Plasmodium falciparum PF3D7_1248400 – Uncharacterized protein

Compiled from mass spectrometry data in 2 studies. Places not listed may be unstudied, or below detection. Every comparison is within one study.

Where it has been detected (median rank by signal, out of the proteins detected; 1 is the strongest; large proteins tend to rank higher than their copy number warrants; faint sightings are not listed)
gametocytes  no. 1200 of 4300 (1 study)
cultured cells  no. 2600 of 4100 (1 study)

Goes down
Plasmodium falciparum gametocytes in cultured human red blood cells; GD1 knockout vs wild type, day 3: 2.2x (n=5)
Plasmodium falciparum gametocytes in cultured human red blood cells; GD1 knockout vs wild type, day 5: 1.8x (n=5)

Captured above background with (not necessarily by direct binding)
streptavidin pull-downs from Plasmodium falciparum 3D7 blood-stage parasites expressing 2xFKBP-PfVAP and FRB-miniTurbo; rapalog-induced miniTurbo recruitment to PfVAP vs no rapalog: 3.5x (n=3)